agxtb Serine--pyruvate aminotransferase, Danio rerio

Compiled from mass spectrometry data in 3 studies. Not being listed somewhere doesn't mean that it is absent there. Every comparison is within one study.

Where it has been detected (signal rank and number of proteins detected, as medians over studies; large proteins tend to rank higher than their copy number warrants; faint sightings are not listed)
* liver; #27 of 700 (1 study)

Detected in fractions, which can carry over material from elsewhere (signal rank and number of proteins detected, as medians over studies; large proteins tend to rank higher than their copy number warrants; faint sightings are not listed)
* skeletal muscle, mitochondria; #210 of 1100 (1 study)

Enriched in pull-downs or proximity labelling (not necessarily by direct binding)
* BONCAT (DBCO-agarose click) pull-downs from whole zebrafish larvae; AHA-labeled (4 mM, 48 h) vs unlabeled control: 7.5× (n=3)
* BONCAT (DBCO-agarose click) pull-downs from whole zebrafish larvae; AHA-labeled (12 h, day) vs unlabeled control: 5.6× (n=3)
* BONCAT (DBCO-agarose click) pull-downs from whole zebrafish larvae; AHA-labeled (12 h, night) vs unlabeled control: 4.6× (n=3)